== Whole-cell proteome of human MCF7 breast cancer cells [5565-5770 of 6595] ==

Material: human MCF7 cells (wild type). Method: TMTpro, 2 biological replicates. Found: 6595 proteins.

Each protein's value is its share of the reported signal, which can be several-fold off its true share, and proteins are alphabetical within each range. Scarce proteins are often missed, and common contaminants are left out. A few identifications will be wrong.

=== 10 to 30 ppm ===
symbol	description
AASS	Alpha-aminoadipic semialdehyde synthase, mitochondrial
ADAM9	Disintegrin and metalloproteinase domain-containing protein 9
ADAT2	tRNA-specific adenosine deaminase 2
ADGRL1	Adhesion G protein-coupled receptor L1
AGR3	Anterior gradient protein 3
AIRIM	AFG2-interacting ribosome maturation factor
AMOTL2	Angiomotin-like protein 2
AMZ2	Archaemetzincin-2
ANTXR2	Anthrax toxin receptor 2
AP5M1	AP-5 complex subunit mu-1
AP5Z1	AP-5 complex subunit zeta-1
APBB1	Amyloid beta precursor protein binding family B member 1
ARHGDIB	Rho GDP-dissociation inhibitor 2
ARL2BP	ADP-ribosylation factor-like protein 2-binding protein
ARMC7	Armadillo repeat-containing protein 7
ATP2C2	Calcium-transporting ATPase type 2C member 2
BAP1	Ubiquitin carboxyl-terminal hydrolase BAP1
BAZ2B	Bromodomain adjacent to zinc finger domain protein 2B
BCL2L1	Bcl-2-like protein 1
BCL3	B-cell lymphoma 3 protein
BIN3	Bridging integrator 3
BMP2K	BMP-2-inducible protein kinase
BOK	Bcl-2-related ovarian killer protein
C1orf52	UPF0690 protein C1orf52
C2orf76	UPF0538 protein C2orf76
C4orf33	UPF0462 protein C4orf33
CACNA2D2	Voltage-dependent calcium channel subunit alpha-2/delta-2
CAPN5	Calpain-5
CASP9	Caspase-9
CCDC59	Thyroid transcription factor 1-associated protein 26
CCNB2	G2/mitotic-specific cyclin-B2
CCNL2	Cyclin-L2
CDKN1A	Cyclin-dependent kinase inhibitor 1
CENPS	Centromere protein S
CENPT	Centromere protein T
CEP128	Centrosomal protein of 128 kDa
CEP89	Centrosomal protein of 89 kDa
CHKA	Choline kinase alpha
CHPF2	Chondroitin sulfate glucuronyltransferase
CNTRL	Centriolin
CRLF3	Cytokine receptor-like factor 3
CRY1	Cryptochrome-1
CSNK1D	Casein kinase I isoform delta
CYP4F11	Cytochrome P450 4F11
CYTH1	Cytohesin-1
DCAF16	DDB1- and CUL4-associated factor 16
DCP1B	mRNA-decapping enzyme 1B
DCTN6	Dynactin subunit 6
DERL2	Derlin-2
DFFB	DNA fragmentation factor subunit beta
DIP2C	Disco-interacting protein 2 homolog C
DMAC2	Distal membrane-arm assembly complex protein 2
DNASE2	Deoxyribonuclease-2-alpha
DPCD	Protein DPCD
DPY19L4	Probable C-mannosyltransferase DPY19L4
E2F3	Transcription factor E2F3
EAPP	E2F-associated phosphoprotein
EDEM3	ER degradation-enhancing alpha-mannosidase-like protein 3
EPG5	Ectopic P granules protein 5 homolog
EPN2	Epsin-2
ERCC1	DNA excision repair protein ERCC-1
ESR1	Estrogen receptor
FAM83G	Protein FAM83G
FBXL8	F-box/LRR-repeat protein 8
FBXO38	F-box only protein 38
FBXW8	F-box/WD repeat-containing protein 8
FNIP1	Folliculin-interacting protein 1
FREM2	FRAS1-related extracellular matrix protein 2
FZR1	Fizzy-related protein homolog
GALNT1	Polypeptide N-acetylgalactosaminyltransferase 1
GTPBP2	GTP-binding protein 2
HAUS7	HAUS augmin-like complex subunit 7
HAUS8	HAUS augmin-like complex subunit 8
HDAC7	Histone deacetylase 7
HEXIM1	Protein HEXIM1
IFIH1	Interferon-induced helicase C domain-containing protein 1
IFRD2	Interferon-related developmental regulator 2
INPP4A	Inositol polyphosphate-4-phosphatase type I A
ITPRIP	Inositol 1,4,5-trisphosphate receptor-interacting protein
KAT5	Histone acetyltransferase KAT5
KDM2B	Lysine-specific demethylase 2B
KIF18A	Kinesin-like protein KIF18A
KLHL20	Kelch-like protein 20
LAMA5	Laminin subunit alpha-5
LARP1B	La-related protein 1B
LIN37	Protein lin-37 homolog
LLPH	Protein LLP homolog
LMBR1	Limb region 1 protein homolog
LMTK2	Serine/threonine-protein kinase LMTK2
LPGAT1	Acyl-CoA:lysophosphatidylglycerol acyltransferase 1
LPIN3	Phosphatidate phosphatase LPIN3
LRCH4	Leucine-rich repeat and calponin homology domain-containing protein 4
LRRC42	Leucine-rich repeat-containing protein 42
LYRM2	LYR motif-containing protein 2
MAN2A2	Alpha-mannosidase 2x
MANEAL	Glycoprotein endo-alpha-1,2-mannosidase-like protein
MAP7D1	MAP7 domain-containing protein 1
MAPK13	Mitogen-activated protein kinase 13
MARCHF6	E3 ubiquitin-protein ligase MARCHF6
MED18	Mediator of RNA polymerase II transcription subunit 18
METTL5	rRNA N(6)-adenosine-methyltransferase METTL5
MIEF1	Mitochondrial dynamics protein MIEF1
MLLT6	Protein AF-17
MOCOS	Molybdenum cofactor sulfurase
MPP2	MAGUK p55 subfamily member 2
MRM1	rRNA methyltransferase 1, mitochondrial
MSL1	Male-specific lethal 1 homolog
MSL3	MSL complex subunit 3
MTHFR	Methylenetetrahydrofolate reductase (NADPH)
MTRF1L	Peptide chain release factor 1-like, mitochondrial
MYBL2	Myb-related protein B
NABP2	SOSS complex subunit B1
NCOA6	Nuclear receptor coactivator 6
NDUFA3	NADH dehydrogenase [ubiquinone] 1 alpha subcomplex subunit 3
NDUFAF3	NADH dehydrogenase [ubiquinone] 1 alpha subcomplex assembly factor 3
NEMP1	Nuclear envelope integral membrane protein 1
NET1	Neuroepithelial cell-transforming gene 1 protein
NEU1	Sialidase-1
NFKBIE	NF-kappa-B inhibitor epsilon
NGDN	Neuroguidin
NIT1	Deaminated glutathione amidase
NKAPD1	Uncharacterized protein NKAPD1
NME3	Nucleoside diphosphate kinase 3
NRF1	Nuclear respiratory factor 1
NSMCE1	Non-structural maintenance of chromosomes element 1 homolog
OIP5	Protein Mis18-beta
OPHN1	Oligophrenin-1
PATZ1	POZ-, AT hook-, and zinc finger-containing protein 1
PIP4K2A	Phosphatidylinositol 5-phosphate 4-kinase type-2 alpha
PKD2	Polycystin-2
PLP2	Proteolipid protein 2
POC5	Centrosomal protein POC5
POLR1F	DNA-directed RNA polymerase I subunit RPA43
POLR3H	DNA-directed RNA polymerase III subunit RPC8
POM121C	Nuclear envelope pore membrane protein POM 121C
PPHLN1	Periphilin-1
PPOX	Protoporphyrinogen oxidase
PPP3CB	Serine/threonine-protein phosphatase 2B catalytic subunit beta isoform
PRKAG2	5'-AMP-activated protein kinase subunit gamma-2
PTDSS2	Phosphatidylserine synthase 2
PTEN	Phosphatidylinositol 3,4,5-trisphosphate 3-phosphatase and dual-specificity protein phosphatase PTEN
RAB42	Ras-related protein Rab-42
RALGAPA2	Ral GTPase-activating protein subunit alpha-2
RETREG3	Reticulophagy regulator 3
RFTN1	Raftlin
RFX5	DNA-binding protein RFX5
RNF181	E3 ubiquitin-protein ligase RNF181
RNF220	E3 ubiquitin-protein ligase RNF220
RNF41	E3 ubiquitin-protein ligase NRDP1
RPAP2	Putative RNA polymerase II subunit B1 CTD phosphatase RPAP2
RPP14	Ribonuclease P protein subunit p14
RTL8B	Retrotransposon Gag-like protein 8B
RTTN	Rotatin
SDHAF4	Succinate dehydrogenase assembly factor 4, mitochondrial
SH2D4A	SH2 domain-containing protein 4A
SH3BGRL2	SH3 domain-binding glutamic acid-rich-like protein 2
SIL1	Nucleotide exchange factor SIL1
SIRT5	NAD-dependent protein deacylase sirtuin-5, mitochondrial
SIX4	Homeobox protein SIX4
SLC25A29	Mitochondrial basic amino acids transporter
SLC30A6	Zinc transporter 6
SLC30A7	Zinc transporter 7
SLC38A10	Solute carrier family 38 member 10
SMYD4	Protein-lysine N-methyltransferase SMYD4
SNX19	Sorting nexin-19
SORBS3	Vinexin
SPINDOC	Spindlin interactor and repressor of chromatin-binding protein
SRGAP1	SLIT-ROBO Rho GTPase-activating protein 1
SRSF2	Serine/arginine-rich splicing factor 2
SS18	Protein SSXT
SSR3	Translocon-associated protein subunit gamma
STX17	Syntaxin-17
SYVN1	E3 ubiquitin-protein ligase synoviolin
TAB2	TGF-beta-activated kinase 1 and MAP3K7-binding protein 2
TADA1	Transcriptional adapter 1
TADA2B	Transcriptional adapter 2-beta
TAF9	Transcription initiation factor TFIID subunit 9
TBC1D2B	TBC1 domain family member 2B
TBC1D8	TBC1 domain family member 8
TBPL1	TATA box-binding protein-like 1
TCEAL3	Transcription elongation factor A protein-like 3
TFAP4	Transcription factor AP-4
TGFBR1	TGF-beta receptor type-1
TP53I3	Quinone oxidoreductase PIG3
TPCN1	Two pore channel protein 1
TPP1	Tripeptidyl-peptidase 1
TPRA1	Transmembrane protein adipocyte-associated 1
TRDMT1	tRNA (cytosine(38)-C(5))-methyltransferase
TRMT10A	tRNA methyltransferase 10 homolog A
TUBB3	Tubulin beta-3 chain
UBXN2B	UBX domain-containing protein 2B
ULBP2	UL16-binding protein 2
UMAD1	UBAP1-MVB12-associated (UMA)-domain containing protein 1
UNC93B1	Protein unc-93 homolog B1
USP27X	Ubiquitin carboxyl-terminal hydrolase 27
USP30	Ubiquitin carboxyl-terminal hydrolase 30
UXS1	UDP-glucuronic acid decarboxylase 1
WDR19	WD repeat-containing protein 19
WDR20	WD repeat-containing protein 20
XYLB	Xylulose kinase
ZBED6	Zinc finger BED domain-containing protein 6
ZNF24	Zinc finger protein 24
ZNF292	Zinc finger protein 292
ZNF579	Zinc finger protein 579
ZNHIT2	Zinc finger HIT domain-containing protein 2
ZSCAN18	Zinc finger and SCAN domain-containing protein 18